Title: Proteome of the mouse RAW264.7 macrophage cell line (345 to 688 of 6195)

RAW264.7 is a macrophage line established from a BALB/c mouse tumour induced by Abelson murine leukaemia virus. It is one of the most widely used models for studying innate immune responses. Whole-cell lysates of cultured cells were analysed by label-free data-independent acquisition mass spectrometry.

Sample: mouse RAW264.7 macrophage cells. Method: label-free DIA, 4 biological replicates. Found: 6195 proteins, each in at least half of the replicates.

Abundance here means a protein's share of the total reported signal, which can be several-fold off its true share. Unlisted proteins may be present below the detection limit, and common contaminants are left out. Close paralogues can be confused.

rank,gene,share (%),seen_in
345,Etfb,0.05,4/4
346,Tufm,0.05,4/4
347,Ywhab,0.049,4/4
348,Cct7,0.049,4/4
349,Coro1c,0.049,4/4
350,Ddx3x,0.048,4/4
351,Eif2s1,0.048,4/4
352,Cox6b1,0.048,4/4
353,Uba1,0.048,4/4
354,Gpnmb,0.048,4/4
355,Ncf1,0.048,4/4
356,Tecr,0.048,4/4
357,Aldoc,0.047,4/4
358,Oat,0.047,4/4
359,Slc3a2,0.047,4/4
360,Rpl36a,0.047,4/4
361,Mybbp1a,0.046,4/4
362,Eif1a/Eif1ax,0.046,4/4
363,Atp5f1c,0.046,4/4
364,Plec,0.046,4/4
365,Khsrp,0.046,4/4
366,Got1,0.046,4/4
367,Snu13,0.046,4/4
368,Gusb,0.045,4/4
369,Nap1l1,0.045,4/4
370,Asns,0.045,4/4
371,H1-1,0.044,4/4
372,Hcls1,0.044,4/4
373,Ewsr1,0.044,4/4
374,Atp5pd,0.043,4/4
375,Ywhaq,0.043,4/4
376,Psmb1,0.043,4/4
377,Idh1,0.043,4/4
378,Ndrg1,0.043,4/4
379,Fasn,0.042,4/4
380,Erp44,0.042,4/4
381,Idh2,0.042,4/4
382,Aprt,0.042,4/4
383,Gars1,0.042,4/4
384,Gspt1,0.042,4/4
385,Eif3h,0.042,4/4
386,Glrx3,0.041,4/4
387,Atp5f1d,0.041,4/4
388,Stmn2,0.041,3/4
389,Fdps,0.041,4/4
390,Arl8b,0.041,4/4
391,Mthfd1,0.041,4/4
392,Psma5,0.041,4/4
393,Cmpk1,0.041,4/4
394,Vars1,0.04,4/4
395,Akr1e2,0.04,4/4
396,Pgls,0.04,4/4
397,Ddx39b,0.04,4/4
398,Rbbp4/Rbbp7,0.04,4/4
399,Itgb2,0.04,4/4
400,Ssr1,0.04,4/4
401,Rps17,0.039,4/4
402,H2ac21,0.039,4/4
403,Ifitm3,0.039,4/4
404,Gnai1/Gnai2/Gnai3,0.039,4/4
405,Eif3a,0.039,4/4
406,Tubb6,0.039,4/4
407,Fkbp2,0.039,4/4
408,Arpc5,0.039,4/4
409,Ssb,0.039,4/4
410,Rps24,0.039,4/4
411,Hspa4,0.038,4/4
412,Immt,0.038,4/4
413,Naca,0.038,4/4
414,Eif4g1,0.038,4/4
415,Clic4,0.038,4/4
416,Dlst,0.038,4/4
417,Sumo2/Sumo3,0.038,4/4
418,Tmed9,0.038,4/4
419,Dlat,0.038,4/4
420,Iqgap1,0.038,4/4
421,Ube2n,0.038,4/4
422,Tra2b,0.038,4/4
423,Yars1,0.038,4/4
424,Atp5po,0.038,4/4
425,Fth1,0.038,4/4
426,Atp1b3,0.038,4/4
427,Efhd2,0.037,4/4
428,Rpl37a,0.037,4/4
429,Rab5c,0.037,4/4
430,Impdh2,0.037,4/4
431,Pdia4,0.037,4/4
432,Ube2v1/Ube2v2,0.037,4/4
433,Arpc1b,0.037,4/4
434,Psmb6,0.037,4/4
435,Spcs2,0.037,4/4
436,Btf3,0.036,4/4
437,Ahcy,0.036,4/4
438,Capza2,0.036,4/4
439,Elavl1,0.036,4/4
440,Adss2,0.036,4/4
441,Atp6v1e1,0.035,4/4
442,Fbl,0.035,4/4
443,Mthfd1l,0.035,4/4
444,Tpp1,0.035,4/4
445,Psma6,0.035,4/4
446,Snx3,0.035,4/4
447,Hsph1,0.035,4/4
448,Wdr1,0.035,4/4
449,M6pr,0.035,4/4
450,Clta,0.035,4/4
451,Lonp1,0.035,4/4
452,Rars1,0.035,4/4
453,Ahsa1,0.035,4/4
454,Ppa1,0.035,4/4
455,Cat,0.034,4/4
456,Atp5mf,0.034,4/4
457,Cdv3,0.034,4/4
458,Usp14,0.034,4/4
459,Rbm39,0.034,4/4
460,Vdac1,0.034,4/4
461,Gsr,0.034,4/4
462,Hk1,0.034,4/4
463,Snrpd2,0.034,4/4
464,Hmga2,0.034,4/4
465,Dhx9,0.034,4/4
466,Fkbp3,0.034,4/4
467,Ube2l3,0.034,4/4
468,Vwa5a,0.033,4/4
469,Hmgcl,0.033,4/4
470,Sarnp,0.033,4/4
471,Ruvbl2,0.033,4/4
472,Arhgdib,0.033,4/4
473,Eif3e,0.033,4/4
474,Eprs1,0.033,4/4
475,Txn,0.033,4/4
476,Lars1,0.033,4/4
477,Eif4e,0.033,4/4
478,Kpnb1,0.033,4/4
479,Nono,0.033,4/4
480,Ube2i,0.032,4/4
481,Rbm14,0.032,4/4
482,Lgmn,0.032,4/4
483,Rrbp1,0.032,4/4
484,Nmral1,0.032,4/4
485,Sod2,0.032,4/4
486,Hnrnph1,0.032,4/4
487,Hprt1,0.032,4/4
488,Gsto1,0.032,4/4
489,Atp5pb,0.032,4/4
490,Atp5f1e,0.032,4/4
491,Eif4a3,0.032,4/4
492,Iars1,0.032,4/4
493,Eif3c,0.032,4/4
494,Asph,0.032,4/4
495,Sf1,0.032,4/4
496,Adh5,0.031,4/4
497,Txnl1,0.031,4/4
498,Ostf1,0.031,4/4
499,Pck2,0.031,4/4
500,Ruvbl1,0.031,4/4
501,Pgm1,0.031,4/4
502,Hadhb,0.031,4/4
503,Uqcrc2,0.031,4/4
504,Psmc6,0.031,4/4
505,Mtdh,0.031,4/4
506,Tmed10,0.031,4/4
507,Cd44,0.031,4/4
508,Actn4,0.031,4/4
509,Rtcb,0.031,4/4
510,Ywhah,0.031,4/4
511,Dhx15,0.03,4/4
512,Snrpd1,0.03,4/4
513,Sap18,0.03,4/4
514,Ybx1,0.03,4/4
515,Snrpb,0.03,4/4
516,Lrp1,0.03,4/4
517,Psmc3,0.03,4/4
518,Rab11b/Rab11a,0.03,4/4
519,Rps15,0.03,4/4
520,Ogdh,0.03,4/4
521,Rpn2,0.03,4/4
522,Psmc1,0.029,4/4
523,Cyc1,0.029,4/4
524,Fh,0.029,4/4
525,Atp2a2,0.029,4/4
526,Atp5if1,0.029,4/4
527,Uqcrq,0.029,4/4
528,Sdf2l1,0.029,4/4
529,Ube2m,0.029,4/4
530,Ptbp2,0.029,4/4
531,Cept1,0.029,4/4
532,Grb2,0.029,4/4
533,Prdx5,0.029,4/4
534,Eppk1/Plec,0.029,4/4
535,Rbm8a,0.029,4/4
536,Aars1,0.029,4/4
537,Sgpl1,0.029,4/4
538,Uap1l1,0.029,4/4
539,Eif3i,0.028,4/4
540,Wars1,0.028,4/4
541,Usp5,0.028,4/4
542,Raly,0.028,4/4
543,Rab14,0.028,4/4
544,Vapa,0.028,4/4
545,Hars1,0.028,4/4
546,Api5,0.028,4/4
547,Ndufs1,0.028,4/4
548,Cdc37,0.028,4/4
549,Alox5ap,0.028,4/4
550,Cstb,0.028,4/4
551,Atp6v1g1,0.028,4/4
552,Mbnl2/Mbnl1,0.028,4/4
553,Mcm7,0.028,4/4
554,Nasp,0.028,4/4
555,Dars1,0.028,4/4
556,Ndufa4,0.027,4/4
557,Aldh18a1,0.027,4/4
558,B2m,0.027,4/4
559,Acadl,0.027,4/4
560,Hexb,0.027,4/4
561,Nsfl1c,0.027,4/4
562,Aifm1,0.027,4/4
563,Cox5a,0.027,4/4
564,Lbr,0.027,4/4
565,Psph,0.027,4/4
566,Supt16h,0.027,4/4
567,Dnaja2,0.027,4/4
568,Tpp2,0.027,4/4
569,Cnbp,0.027,4/4
570,Naxe,0.027,4/4
571,Rab1b,0.027,4/4
572,Ckap4,0.027,4/4
573,Psmb7,0.027,4/4
574,Psmb4,0.027,4/4
575,Sh3bgrl,0.027,4/4
576,Get3,0.027,4/4
577,Myl1,0.026,4/4
578,Psmc2,0.026,4/4
579,Snrpa1,0.026,4/4
580,Srrt,0.026,4/4
581,Lman1,0.026,4/4
582,Arpc2,0.026,4/4
583,Ptprc,0.026,4/4
584,Psme2,0.025,4/4
585,Septin7,0.025,4/4
586,Nifk,0.025,4/4
587,Anp32a,0.025,4/4
588,Aimp1,0.025,4/4
589,Tnpo1,0.025,4/4
590,Pfkp,0.025,4/4
591,Prdx3,0.025,4/4
592,Dek,0.025,4/4
593,Hexa,0.025,4/4
594,Stap1,0.025,4/4
595,Me2,0.025,4/4
596,Cad,0.025,4/4
597,Lap3,0.025,4/4
598,Abcf1,0.025,4/4
599,Eif2s2,0.025,4/4
600,Psmd11,0.025,4/4
601,Fermt3,0.025,4/4
602,Fv4,0.024,4/4
603,Spr,0.024,4/4
604,Serpinb6,0.024,4/4
605,Rnps1,0.024,4/4
606,Vdac3,0.024,4/4
607,Snx2,0.024,4/4
608,Psmd6,0.024,4/4
609,Sec22b,0.024,4/4
610,Csde1,0.024,4/4
611,Mbnl3/Mbnl1,0.024,4/4
612,Cars1,0.024,4/4
613,Eif3k,0.024,4/4
614,Por,0.024,4/4
615,Caprin1,0.024,4/4
616,Lamp1,0.024,4/4
617,Suclg1,0.024,4/4
618,Ndufa7,0.024,4/4
619,Hdlbp,0.024,4/4
620,Fen1,0.024,4/4
621,Mars1,0.023,4/4
622,Eif4g2,0.023,4/4
623,Tbca,0.023,4/4
624,Wipf1,0.023,4/4
625,Psmc4,0.023,4/4
626,Pdha1,0.023,4/4
627,Mcm5,0.023,4/4
628,Npm3,0.023,4/4
629,Fus,0.023,4/4
630,Son,0.023,4/4
631,Cers2,0.023,4/4
632,Snrpg,0.023,4/4
633,Acp1,0.023,4/4
634,Eif3b,0.023,4/4
635,Psme1,0.023,4/4
636,Ncf4,0.023,4/4
637,Psmb2,0.023,4/4
638,Tars1,0.023,4/4
639,Ppp2cb/Ppp2ca,0.023,4/4
640,Bclaf1,0.023,4/4
641,Slc7a5,0.023,4/4
642,Mvp,0.023,4/4
643,Cacybp,0.023,4/4
644,Hnrnpa0,0.023,4/4
645,Rsl1d1,0.022,4/4
646,Gas7,0.022,4/4
647,Nsf,0.022,4/4
648,Ppid,0.022,4/4
649,Matr3,0.022,4/4
650,Gnai2,0.022,4/4
651,Chtop,0.022,4/4
652,Rcc1,0.022,4/4
653,Acot7,0.022,4/4
654,Dbnl,0.022,4/4
655,Rab6a,0.022,4/4
656,Sirpa,0.022,4/4
657,Nolc1,0.022,4/4
658,Pdxk,0.022,4/4
659,Rhoa,0.022,4/4
660,Cybb,0.022,4/4
661,Dctn2,0.022,4/4
662,Ehd4,0.022,4/4
663,Tmed5,0.022,4/4
664,Ahcyl2/Ahcyl1,0.022,4/4
665,Ndufa2,0.022,4/4
666,Rrs1,0.022,4/4
667,Chmp4b,0.022,4/4
668,Hp1bp3,0.022,4/4
669,H1-3,0.022,4/4
670,Eif2s3x/Eif2s3y,0.022,4/4
671,Scp2,0.022,4/4
672,Pdhb,0.022,4/4
673,Gar1,0.021,4/4
674,Idh3g,0.021,4/4
675,Mogs,0.021,4/4
676,Uba2,0.021,4/4
677,Gspt2/Gspt1,0.021,4/4
678,Mcm3,0.021,4/4
679,Sf3b6,0.021,4/4
680,Atox1,0.021,4/4
681,Pcnp,0.021,4/4
682,Srsf5,0.021,4/4
683,Cd74,0.021,4/4
684,Parp1,0.021,4/4
685,Vps35,0.021,4/4
686,Copa,0.021,4/4
687,Tcof1,0.021,4/4
688,H2-D1,0.021,4/4